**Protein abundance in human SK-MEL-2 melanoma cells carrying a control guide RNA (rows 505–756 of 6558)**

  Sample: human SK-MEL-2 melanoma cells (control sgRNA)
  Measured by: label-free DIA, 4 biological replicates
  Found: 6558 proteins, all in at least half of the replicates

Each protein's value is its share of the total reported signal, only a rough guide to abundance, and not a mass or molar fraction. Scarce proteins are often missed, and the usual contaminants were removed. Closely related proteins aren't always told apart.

gene,protein id,protein,amount (ppm)
MAT2A,P31153,S-adenosylmethionine synthase isoform type-2,360
CNBP,P62633,CCHC-type zinc finger nucleic acid binding protein,360
SGTA,O43765,Small glutamine-rich tetratricopeptide repeat-containing protein alpha,360
FKBP3,Q00688,Peptidyl-prolyl cis-trans isomerase FKBP3,360
SEPTIN2,Q15019,Septin-2,360
ACAT2,Q9BWD1,"Acetyl-CoA acetyltransferase, cytosolic",360
PDIA4,P13667,Protein disulfide-isomerase A4,350
BCLAF1,Q9NYF8,Bcl-2-associated transcription factor 1,350
PRPF19,Q9UMS4,Pre-mRNA-processing factor 19,350
VPS26A,O75436,Vacuolar protein sorting-associated protein 26A,350
DBI,P07108,Acyl-CoA-binding protein,350
TPT1,P13693,Translationally-controlled tumor protein,350
CAPRIN1,Q14444,Caprin-1,350
MCM5,P33992,DNA replication licensing factor MCM5,350
TMEM33,P57088,Transmembrane protein 33,350
HADHB,P55084,"Trifunctional enzyme subunit beta, mitochondrial",350
RCN1,Q15293,Reticulocalbin-1,350
SF3B3,Q15393,Splicing factor 3B subunit 3,340
FLNB/FLNA/FLNC,O75369,Filamin-B,340
PPA1,Q15181,Inorganic pyrophosphatase,340
ATP6V1A,P38606,V-type proton ATPase catalytic subunit A,340
PFKM/PFKL/PFKP,P08237,"ATP-dependent 6-phosphofructokinase, muscle type",340
U2AF2,P26368,Splicing factor U2AF 65 kDa subunit,340
LAMP1,P11279,Lysosome-associated membrane glycoprotein 1,340
UBE2K,P61086,Ubiquitin-conjugating enzyme E2 K,340
DNAJB6,O75190,DnaJ homolog subfamily B member 6,340
CSRP1,P21291,Cysteine and glycine-rich protein 1,340
NUMA1,Q14980,Nuclear mitotic apparatus protein 1,340
TXNL1,O43396,Thioredoxin-like protein 1,340
LMAN2,Q12907,Vesicular integral-membrane protein VIP36,330
EMD,P50402,Emerin,330
PPM1G,O15355,Protein phosphatase 1G,330
DNAJA2,O60884,DnaJ homolog subfamily A member 2,330
EIF3B,P55884,Eukaryotic translation initiation factor 3 subunit B,330
MTAP,Q13126,S-methyl-5'-thioadenosine phosphorylase,330
DAD1,P61803,Dolichyl-diphosphooligosaccharide--protein glycosyltransferase subunit DAD1,330
FAM114A1,Q8IWE2,Protein NOXP20,330
HSPH1,Q92598,Heat shock protein 105 kDa,330
H1-2,P16403,Histone H1.2,330
TXNDC5,Q8NBS9,Thioredoxin domain-containing protein 5,330
RABGGTA,Q92696,Geranylgeranyl transferase type-2 subunit alpha,330
ADH5,P11766,Alcohol dehydrogenase class-3,330
ATP2A2,P16615,Sarcoplasmic/endoplasmic reticulum calcium ATPase 2,330
SQSTM1,Q13501,Sequestosome-1,330
ATP5F1C,P36542,"ATP synthase F(1) complex subunit gamma, mitochondrial",330
ADSS2,P30520,Adenylosuccinate synthetase isozyme 2,320
MTPN,P58546,Myotrophin,320
TMA7,Q9Y2S6,Translation machinery-associated protein 7,320
SF3B2,Q13435,Splicing factor 3B subunit 2,320
NDUFS3,O75489,"NADH dehydrogenase [ubiquinone] iron-sulfur protein 3, mitochondrial",320
ACSL3,O95573,Fatty acid CoA ligase Acsl3,320
DDX46,Q7L014,Probable ATP-dependent RNA helicase DDX46,320
SLC7A5,Q01650,Large neutral amino acids transporter small subunit 1,320
CDC42,P60953,Cell division control protein 42 homolog,320
DEK,P35659,Protein DEK,320
SMS,P52788,Spermine synthase,320
HLA-A,P04439,"HLA class I histocompatibility antigen, A alpha chain",320
PTMS,P20962,Parathymosin,320
EIF3F,O00303,Eukaryotic translation initiation factor 3 subunit F,320
HADHA,P40939,"Trifunctional enzyme subunit alpha, mitochondrial",320
SRI,P30626,Sorcin,320
VCL,P18206,Vinculin,320
RBBP7,Q16576,Histone-binding protein RBBP7,320
EIF3D,O15371,Eukaryotic translation initiation factor 3 subunit D,320
COX5A,P20674,"Cytochrome c oxidase subunit 5A, mitochondrial",320
HDAC7,Q8WUI4,Histone deacetylase 7,320
ILF2,Q12905,Interleukin enhancer-binding factor 2,320
CYB5R3,P00387,NADH-cytochrome b5 reductase 3,320
HSD17B12,Q53GQ0,Very-long-chain 3-oxoacyl-CoA reductase,320
HACD3,Q9P035,Very-long-chain (3R)-3-hydroxyacyl-CoA dehydratase 3,310
BCAP31,P51572,B-cell receptor-associated protein 31,310
SH3PXD2B,A1X283,SH3 and PX domain-containing protein 2B,310
HM13,Q8TCT9,Signal peptide peptidase,310
ETFA,P13804,"Electron transfer flavoprotein subunit alpha, mitochondrial",310
TOMM40,O96008,Mitochondrial import receptor subunit TOM40 homolog,310
LETM1,O95202,Mitochondrial proton/calcium exchanger protein,310
DNAJC13,O75165,DnaJ homolog subfamily C member 13,310
AIMP1,Q12904,Aminoacyl tRNA synthase complex-interacting multifunctional protein 1,310
ELAVL1,Q15717,ELAV-like protein 1,310
RPL37,P61927,Large ribosomal subunit protein eL37,310
TPM1,P09493,Tropomyosin alpha-1 chain,310
DUT,P33316,"Deoxyuridine 5'-triphosphate nucleotidohydrolase, mitochondrial",310
M6PR,P20645,Cation-dependent mannose-6-phosphate receptor,310
ANKRD28,O15084,Serine/threonine-protein phosphatase 6 regulatory ankyrin repeat subunit A,300
PSMB4,P28070,Proteasome subunit beta type-4,300
HNRNPH1,P31943,Heterogeneous nuclear ribonucleoprotein H,300
NOP2,P46087,28S rRNA (cytosine(4447)-C(5))-methyltransferase,300
ARPC1B,O15143,Actin-related protein 2/3 complex subunit 1B,300
ALDH7A1,P49419,Alpha-aminoadipic semialdehyde dehydrogenase,300
NUDT9,Q9BW91,"ADP-ribose pyrophosphatase, mitochondrial",300
NAP1L4,Q99733,Nucleosome assembly protein 1-like 4,300
SERPINB6,P35237,Serpin B6,300
GNPDA1,P46926,Glucosamine-6-phosphate deaminase 1,300
GSTP1,P09211,Glutathione S-transferase P,300
DPM1,O60762,Dolichol-phosphate mannosyltransferase subunit 1,300
TARS1,P26639,"Threonine--tRNA ligase 1, cytoplasmic",300
GARS1,P41250,Glycine--tRNA ligase,300
SH3BGRL3,Q9H299,SH3 domain-binding glutamic acid-rich-like protein 3,300
SNRNP70,P08621,U1 small nuclear ribonucleoprotein 70 kDa,300
WARS1,P23381,"Tryptophan--tRNA ligase, cytoplasmic",300
ECHDC1,Q9NTX5,Ethylmalonyl-CoA decarboxylase,290
HSD17B10,Q99714,3-hydroxyacyl-CoA dehydrogenase type-2,290
SORD,Q00796,Sorbitol dehydrogenase,290
EIF3L,Q9Y262,Eukaryotic translation initiation factor 3 subunit L,290
GSS,P48637,Glutathione synthetase,290
LASP1,Q14847,LIM and SH3 domain protein 1,290
GLS,O94925,"Glutaminase kidney isoform, mitochondrial",290
IQGAP1,P46940,Ras GTPase-activating-like protein IQGAP1,290
NOLC1,Q14978,Nucleolar and coiled-body phosphoprotein 1,290
SRRM2,Q9UQ35,Serine/arginine repetitive matrix protein 2,290
SSB,P05455,Lupus La protein,290
PPME1,Q9Y570,Protein phosphatase methylesterase 1,290
EIF3A,Q14152,Eukaryotic translation initiation factor 3 subunit A,290
GCN1,Q92616,Stalled ribosome sensor GCN1,290
GNB2,P62879,Guanine nucleotide-binding protein G(I)/G(S)/G(T) subunit beta-2,290
CDV3,Q9UKY7,Protein CDV3 homolog,290
PFDN2,Q9UHV9,Prefoldin subunit 2,280
CTPS1,P17812,CTP synthase 1,280
CD44,P16070,CD44 antigen,280
DLD,P09622,"Dihydrolipoyl dehydrogenase, mitochondrial",280
MCTS1,Q9ULC4,Malignant T-cell-amplified sequence 1,280
CSDE1,O75534,Cold shock domain-containing protein E1,280
SEC61B,P60468,Protein transport protein Sec61 subunit beta,280
PSMC5,P62195,26S proteasome regulatory subunit 8,280
ACP1,P24666,Low molecular weight phosphotyrosine protein phosphatase,280
ARHGAP1,Q07960,Rho GTPase-activating protein 1,280
RPS24,P62847,Small ribosomal subunit protein eS24,280
PSMA2,P25787,Proteasome subunit alpha type-2,280
KARS1,Q15046,Lysine--tRNA ligase,280
SUPT16H,Q9Y5B9,FACT complex subunit SPT16,280
KAT2A,Q92830,Histone acetyltransferase KAT2A,280
EIF3H,O15372,Eukaryotic translation initiation factor 3 subunit H,280
NPC2,P61916,NPC intracellular cholesterol transporter 2,280
MYDGF,Q969H8,Myeloid-derived growth factor,280
S100A13,Q99584,Protein S100-A13,280
PGLS,O95336,6-phosphogluconolactonase,280
SUMO1,P63165,Small ubiquitin-related modifier 1,280
SARNP,P82979,SAP domain-containing ribonucleoprotein,280
DPYSL2,Q16555,Dihydropyrimidinase-related protein 2,280
RCC1,P18754,Regulator of chromosome condensation,280
MARCKSL1,P49006,MARCKS-related protein,280
PFDN1,O60925,Prefoldin subunit 1,270
WDR81,Q562E7,WD repeat-containing protein 81,270
CRYZ,Q08257,Quinone oxidoreductase,270
STT3B,Q8TCJ2,Dolichyl-diphosphooligosaccharide--protein glycosyltransferase subunit STT3B,270
SLC2A1,P11166,"Solute carrier family 2, facilitated glucose transporter member 1",270
ATP1B1,P05026,Sodium/potassium-transporting ATPase subunit beta-1,270
SPTAN1,Q13813,"Spectrin alpha chain, non-erythrocytic 1",270
FDPS,P14324,Farnesyl pyrophosphate synthase,270
HAT1,O14929,Histone acetyltransferase type B catalytic subunit,270
EPRS1,P07814,Bifunctional glutamate/proline--tRNA ligase,270
CAND1,Q86VP6,Cullin-associated NEDD8-dissociated protein 1,270
ALYREF,Q86V81,THO complex subunit 4,270
ASAH1,Q13510,Acid ceramidase,270
ADRM1,Q16186,Proteasomal ubiquitin receptor ADRM1,270
QARS1,P47897,Glutamine--tRNA ligase,270
COPB2,P35606,Coatomer subunit beta',270
CALD1,Q05682,Caldesmon,270
ARPC5,O15511,Actin-related protein 2/3 complex subunit 5,270
LIMA1,Q9UHB6,LIM domain and actin-binding protein 1,270
UBL5,Q9BZL1,Ubiquitin-like protein 5,270
ALDH4A1,P30038,"Delta-1-pyrroline-5-carboxylate dehydrogenase, mitochondrial",260
TRIR,Q9BQ61,Telomerase RNA component interacting RNase,260
EIF5,P55010,Eukaryotic translation initiation factor 5,260
CCDC71,Q8IV32,Coiled-coil domain-containing protein 71,260
CSNK2B,P67870,Casein kinase II subunit beta,260
GFM1,Q96RP9,"Elongation factor G, mitochondrial",260
RAB1B,Q9H0U4,Ras-related protein Rab-1B,260
SRSF10,O75494,Serine/arginine-rich splicing factor 10,260
UQCRC2,P22695,"Cytochrome b-c1 complex subunit 2, mitochondrial",260
DCTN1,Q14203,Dynactin subunit 1,260
RECQL,P46063,ATP-dependent DNA helicase Q1,260
RRBP1,Q9P2E9,Ribosome-binding protein 1,260
TRA2B,P62995,Transformer-2 protein homolog beta,260
RAC1,P63000,Ras-related C3 botulinum toxin substrate 1,260
SSR1,P43307,Translocon-associated protein subunit alpha,260
SKP1,P63208,S-phase kinase-associated protein 1,260
NUBP1,P53384,Cytosolic Fe-S cluster assembly factor NUBP1,260
SLC1A5,Q15758,Neutral amino acid transporter B(0),260
ALDH9A1,P49189,4-trimethylaminobutyraldehyde dehydrogenase,260
LCP1,P13796,Plastin-2,260
TLN1,Q9Y490,Talin-1,260
VAPA,Q9P0L0,Vesicle-associated membrane protein-associated protein A,260
TNPO2,O14787,Transportin-2,250
USP5,P45974,Ubiquitin carboxyl-terminal hydrolase 5,250
SRP14,P37108,Signal recognition particle 14 kDa protein,250
TNPO1,Q92973,Transportin-1,250
MAGEB2,O15479,Melanoma-associated antigen B2,250
S100A10,P60903,Protein S100-A10,250
CLIC4,Q9Y696,Chloride intracellular channel protein 4,250
DAPK1,P53355,Death-associated protein kinase 1,250
ATAD2,Q6PL18,ATPase family AAA domain-containing protein 2,250
PPP2R2A/PPP2R2C,P63151,Serine/threonine-protein phosphatase 2A 55 kDa regulatory subunit B alpha isoform,250
CFL2,Q9Y281,Cofilin-2,250
RPS27L,Q71UM5,Ribosomal protein eS27-like,250
ACADM,P11310,"Medium-chain specific acyl-CoA dehydrogenase, mitochondrial",250
PSMC2,P35998,26S proteasome regulatory subunit 7,250
HK1,P19367,Hexokinase-1,250
PSMD2,Q13200,26S proteasome non-ATPase regulatory subunit 2,250
CARS1,P49589,"Cysteine--tRNA ligase, cytoplasmic",250
SPTBN1,Q01082,"Spectrin beta chain, non-erythrocytic 1",250
PSMD8,P48556,26S proteasome non-ATPase regulatory subunit 8,250
GSTK1,Q9Y2Q3,Glutathione S-transferase kappa 1,250
SAP18,O00422,Histone deacetylase complex subunit SAP18,250
PSMC4,P43686,26S proteasome regulatory subunit 6B,250
RRP12,Q5JTH9,RRP12-like protein,250
NAXE,Q8NCW5,NAD(P)H-hydrate epimerase,250
TRMT112,Q9UI30,Multifunctional methyltransferase subunit TRM112-like protein,250
TMED10,P49755,Transmembrane emp24 domain-containing protein 10,240
CDK1,P06493,Cyclin-dependent kinase 1,240
SLC30A7,Q8NEW0,Zinc transporter 7,240
YBX3/YBX1/YBX2,P16989,Y-box-binding protein 3,240
PSME2,Q9UL46,Proteasome activator complex subunit 2,240
UQCRC1,P31930,"Cytochrome b-c1 complex subunit 1, mitochondrial",240
SLC25A24,Q6NUK1,Mitochondrial adenyl nucleotide antiporter SLC25A24,240
ATP1B3,P54709,Sodium/potassium-transporting ATPase subunit beta-3,240
UPP1,Q16831,Uridine phosphorylase 1,240
NAMPT,P43490,Nicotinamide phosphoribosyltransferase,240
FKBP5,Q13451,Peptidyl-prolyl cis-trans isomerase FKBP5,240
KPNA2,P52292,Importin subunit alpha-1,240
QDPR,P09417,Dihydropteridine reductase,240
PRDX4,Q13162,Peroxiredoxin-4,240
RBX1,P62877,E3 ubiquitin-protein ligase RBX1,240
TYMS,P04818,Thymidylate synthase,240
VPS35,Q96QK1,Vacuolar protein sorting-associated protein 35,240
TUBB6,Q9BUF5,Tubulin beta-6 chain,240
PRMT5,O14744,Protein arginine N-methyltransferase 5,240
PSMD14,O00487,26S proteasome non-ATPase regulatory subunit 14,240
ATP5F1E/ATP5F1EP2,P56381,"ATP synthase F(1) complex subunit epsilon, mitochondrial",240
SUCLG1,P53597,"Succinate--CoA ligase [ADP/GDP-forming] subunit alpha, mitochondrial",240
GSPT1,P15170,Eukaryotic peptide chain release factor GTP-binding subunit ERF3A,240
TOP1,P11387,DNA topoisomerase 1,240
MAT2B,Q9NZL9,Methionine adenosyltransferase 2 subunit beta,240
STX7,O15400,Syntaxin-7,240
THRAP3,Q9Y2W1,Thyroid hormone receptor-associated protein 3,230
C11orf98,E9PRG8,Uncharacterized protein C11orf98,230
EFTUD2,Q15029,116 kDa U5 small nuclear ribonucleoprotein component,230
ARCN1,P48444,Coatomer subunit delta,230
KHDRBS3,O75525,"KH domain-containing, RNA-binding, signal transduction-associated protein 3",230
NDUFA4,O00483,Cytochrome c oxidase subunit NDUFA4,230
NOC3L,Q8WTT2,Nucleolar complex protein 3 homolog,230
BZW1,Q7L1Q6,eIF5-mimic protein 2,230
SARS1,P49591,"Serine--tRNA ligase, cytoplasmic",230
TARDBP,Q13148,TAR DNA-binding protein 43,230
CD59,P13987,CD59 glycoprotein,230
NUCKS1,Q9H1E3,Nuclear ubiquitous casein and cyclin-dependent kinase substrate 1,230
RPL39/RPL39P5,P62891,Large ribosomal subunit protein eL39,230
SPCS3,P61009,Signal peptidase complex subunit 3,230
MRTO4,Q9UKD2,mRNA turnover protein 4 homolog,230
C1QBP,Q07021,"Complement component 1 Q subcomponent-binding protein, mitochondrial",230
NDUFA10,O95299,"NADH dehydrogenase [ubiquinone] 1 alpha subcomplex subunit 10, mitochondrial",230
SEC23IP,Q9Y6Y8,SEC23-interacting protein,230